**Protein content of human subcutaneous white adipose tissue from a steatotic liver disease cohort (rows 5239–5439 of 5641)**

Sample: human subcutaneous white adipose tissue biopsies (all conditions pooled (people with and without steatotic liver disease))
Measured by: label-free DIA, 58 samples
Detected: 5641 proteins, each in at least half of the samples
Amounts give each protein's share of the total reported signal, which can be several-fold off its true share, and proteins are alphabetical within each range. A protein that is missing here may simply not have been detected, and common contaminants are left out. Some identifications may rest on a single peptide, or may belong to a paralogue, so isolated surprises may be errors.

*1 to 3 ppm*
gene	protein name
ABCC3	ATP-binding cassette sub-family C member 3
ABHD6	Monoacylglycerol lipase ABHD6
ABR	Active breakpoint cluster region-related protein
ADCY6	Adenylate cyclase type 6
ADGRL2	Adhesion G protein-coupled receptor L2
AKTIP	AKT-interacting protein
ALG1	Chitobiosyldiphosphodolichol beta-mannosyltransferase
ARIH2	E3 ubiquitin-protein ligase ARIH2
ASB9	Ankyrin repeat and SOCS box protein 9
ATAT1	Alpha-tubulin N-acetyltransferase 1
ATG13	Autophagy-related protein 13
ATG4A	Cysteine protease ATG4A
AXL	Tyrosine-protein kinase receptor UFO
B3GLCT	Beta-1,3-glucosyltransferase
BCAR1	Breast cancer anti-estrogen resistance protein 1
BRD2	Bromodomain-containing protein 2
BYSL	Bystin
CALHM2	Calcium homeostasis modulator protein 2
CARD8	Caspase recruitment domain-containing protein 8
CASP6	Caspase-6
CCDC28A	Coiled-coil domain-containing protein 28A
CDH1	Cadherin-1
CDK9	Cyclin-dependent kinase 9
CEBPA	CCAAT/enhancer-binding protein alpha
CGNL1	Cingulin-like protein 1
CNOT11	CCR4-NOT transcription complex subunit 11
COG1	Conserved oligomeric Golgi complex subunit 1
COG3	Conserved oligomeric Golgi complex subunit 3
CPS1	Carbamoyl-phosphate synthase [ammonia], mitochondrial
CPSF2	Cleavage and polyadenylation specificity factor subunit 2
CPSF4	Cleavage and polyadenylation specificity factor subunit 4
CPXM2	Inactive carboxypeptidase-like protein X2
CSNK1D	Casein kinase I isoform delta
CSTF1	Cleavage stimulation factor subunit 1
CSTF3	Cleavage stimulation factor subunit 3
CTCF	Transcriptional repressor CTCF
CUL7	Cullin-7
D2HGDH	D-2-hydroxyglutarate dehydrogenase, mitochondrial
DCP1B	mRNA-decapping enzyme 1B
DNAJC21	DnaJ homolog subfamily C member 21
DNMBP	Dynamin-binding protein
EFCAB14	EF-hand calcium-binding domain-containing protein 14
EIF1AD	Probable RNA-binding protein EIF1AD
ELAC2	Zinc phosphodiesterase ELAC protein 2
ENPP2	Autotaxin
EPB41L5	Band 4.1-like protein 5
ESS2	Splicing factor ESS-2 homolog
EXOSC1	Exosome complex component CSL4
EXOSC2	Exosome complex component RRP4
FBXO3	F-box only protein 3
FCGR3B	Low affinity immunoglobulin gamma Fc region receptor III-B
FHIP2B	FHF complex subunit HOOK-interacting protein 2B
FIBP	Acidic fibroblast growth factor intracellular-binding protein
FRYL	Protein furry homolog-like
GALNT1	Polypeptide N-acetylgalactosaminyltransferase 1
GBP4	Guanylate-binding protein 4
GCC2	GRIP and coiled-coil domain-containing protein 2
GGA2	ADP-ribosylation factor-binding protein GGA2
GJA1	Gap junction alpha-1 protein
GLT8D1	Glycosyltransferase 8 domain-containing protein 1
GMIP	GEM-interacting protein
GNL3	Guanine nucleotide-binding protein-like 3
GP6	Platelet glycoprotein VI
GPRIN3	G protein-regulated inducer of neurite outgrowth 3
GRK2	Beta-adrenergic receptor kinase 1
GTF2E1	General transcription factor IIE subunit 1
GUCY1A1	Guanylate cyclase soluble subunit alpha-1
GUF1	Translation factor GUF1, mitochondrial
GYPC	Glycophorin-C
HEATR5B	HEAT repeat-containing protein 5B
HFE	Hereditary hemochromatosis protein
HK3	Hexokinase-3
HLA-DMB	HLA class II histocompatibility antigen, DM beta chain
HMCN1	Hemicentin-1
HNRNPA1L2	Heterogeneous nuclear ribonucleoprotein A1-like 2
IFT122	Intraflagellar transport protein 122 homolog
IPO4	Importin-4
IPO8	Importin-8
IRAK1	Interleukin-1 receptor-associated kinase 1
IRS2	Insulin receptor substrate 2
JOSD2	Josephin-2
KDM1A	Lysine-specific histone demethylase 1A
KDM3B	Lysine-specific demethylase 3B
KIF21A	Kinesin-like protein KIF21A
LLPH	Protein LLP homolog
LMF1	Lipase maturation factor 1
LONP2	Lon protease homolog 2, peroxisomal
LRRC32	Transforming growth factor beta activator LRRC32
MAMDC2	MAM domain-containing protein 2
MAP7	Ensconsin
MDC1	Mediator of DNA damage checkpoint protein 1
MED1	Mediator of RNA polymerase II transcription subunit 1
MED15	Mediator of RNA polymerase II transcription subunit 15
MED30	Mediator of RNA polymerase II transcription subunit 30
MED9	Mediator of RNA polymerase II transcription subunit 9
MEF2D	Myocyte-specific enhancer factor 2D
MFAP1	Microfibrillar-associated protein 1
MON1B	Vacuolar fusion protein MON1 homolog B
MPG	DNA-3-methyladenine glycosylase
MPHOSPH10	U3 small nucleolar ribonucleoprotein protein MPP10
MRPL27	Large ribosomal subunit protein bL27m
MRPL28	Large ribosomal subunit protein bL28m
MRPL44	Large ribosomal subunit protein mL44
MRPL55	Large ribosomal subunit protein mL55
MRTFA	Myocardin-related transcription factor A
MTMR12	Myotubularin-related protein 12
MTMR9	Myotubularin-related protein 9
MTR	Methionine synthase
NAA25	N-alpha-acetyltransferase 25, NatB auxiliary subunit
NAT10	RNA cytidine acetyltransferase
NELFA	Negative elongation factor A
NLE1	Notchless protein homolog 1
NOTCH1	Neurogenic locus notch homolog protein 1
NPR3	Atrial natriuretic peptide receptor 3
NUDT2	Bis(5'-nucleosyl)-tetraphosphatase [asymmetrical]
PADI2	Protein-arginine deiminase type-2
PARD3	Partitioning defective 3 homolog
PARD3B	Partitioning defective 3 homolog B
PCIF1	mRNA (2'-O-methyladenosine-N(6)-)-methyltransferase
PDCD11	Protein RRP5 homolog
PDE8B	High affinity cAMP-specific and IBMX-insensitive 3',5'-cyclic phosphodiesterase 8B
PDPK1	3-phosphoinositide-dependent protein kinase 1
PDZRN3	E3 ubiquitin-protein ligase PDZRN3
PEX11B	Peroxisomal membrane protein 11B
PGLYRP1	Peptidoglycan recognition protein 1
PHF3	PHD finger protein 3
PJA1	E3 ubiquitin-protein ligase Praja-1
PJA2	E3 ubiquitin-protein ligase Praja-2
PLEKHO1	Pleckstrin homology domain-containing family O member 1
PMF1	Polyamine-modulated factor 1
POLB	DNA polymerase beta
POLR2I	DNA-directed RNA polymerase II subunit RPB9
PPIP5K2	Inositol hexakisphosphate and diphosphoinositol-pentakisphosphate kinase 2
PREX1	Phosphatidylinositol 3,4,5-trisphosphate-dependent Rac exchanger 1 protein
PRKD2	Serine/threonine-protein kinase D2
PTPRE	Receptor-type tyrosine-protein phosphatase epsilon
PTX3	Pentraxin-related protein PTX3
PYGO2	Pygopus homolog 2
RARS2	Probable arginine--tRNA ligase, mitochondrial
RASAL2	Ras GTPase-activating protein nGAP
RAVER1	Ribonucleoprotein PTB-binding 1
RFC1	Replication factor C subunit 1
RHOBTB3	Rho-related BTB domain-containing protein 3
RING1	E3 ubiquitin-protein ligase RING1
ROBO4	Roundabout homolog 4
ROGDI	Protein rogdi homolog
RTF2	Replication termination factor 2
SEC23B	Protein transport protein Sec23B
SEPSECS	O-phosphoseryl-tRNA(Sec) selenium transferase
SETD1A	Histone-lysine N-methyltransferase SETD1A
SFSWAP	Splicing factor, suppressor of white-apricot homolog
SH3BP2	SH3 domain-binding protein 2
SHARPIN	Sharpin
SLC9A1	Sodium/hydrogen exchanger 1
SMAD1	Mothers against decapentaplegic homolog 1
SMG9	Nonsense-mediated mRNA decay factor SMG9
SPG21	Maspardin
SPG7	Mitochondrial inner membrane m-AAA protease component paraplegin
SPIN1	Spindlin-1
SSBP2	Single-stranded DNA-binding protein 2
STAG1	Cohesin subunit SA-1
SUGP1	SURP and G-patch domain-containing protein 1
SYNJ1	Synaptojanin-1
TAB1	TGF-beta-activated kinase 1 and MAP3K7-binding protein 1
TAF9	Transcription initiation factor TFIID subunit 9
TAMM41	Phosphatidate cytidylyltransferase, mitochondrial
TAPT1	Transmembrane anterior posterior transformation protein 1 homolog
TDRP	Testis development-related protein
TENM4	Teneurin-4
THAP11	THAP domain-containing protein 11
THEMIS2	Protein THEMIS2
THOC2	THO complex subunit 2
THOC3	THO complex subunit 3
THUMPD3	tRNA (guanine(6)-N(2))-methyltransferase THUMP3
TJAP1	Tight junction-associated protein 1
TMEM106B	Transmembrane protein 106B
TMEM209	Transmembrane protein 209
TNIP2	TNFAIP3-interacting protein 2
TNPO2	Transportin-2
TOR4A	Torsin-4A
TPBG	Trophoblast glycoprotein
TRAPPC11	Trafficking protein particle complex subunit 11
TRIM5	Tripartite motif-containing protein 5
TRIP4	Activating signal cointegrator 1
TRMT112	Multifunctional methyltransferase subunit TRM112-like protein
TSC22D3	TSC22 domain family protein 3
TTC28	Tetratricopeptide repeat protein 28
TTC5	Tetratricopeptide repeat protein 5
TUBGCP6	Gamma-tubulin complex component 6
TUSC2	Tumor suppressor candidate 2
UBP1	Upstream-binding protein 1
VPS8	Vacuolar protein sorting-associated protein 8 homolog
WAC	WW domain-containing adapter protein with coiled-coil
WDR45B	WD repeat domain phosphoinositide-interacting protein 3
WRNIP1	ATPase WRNIP1
XPO4	Exportin-4
XPO5	Exportin-5
ZBTB20	Zinc finger and BTB domain-containing protein 20
ZFAND1	AN1-type zinc finger protein 1
ZMYND8	MYND-type zinc finger-containing chromatin reader ZMYND8
ZNF598	E3 ubiquitin-protein ligase ZNF598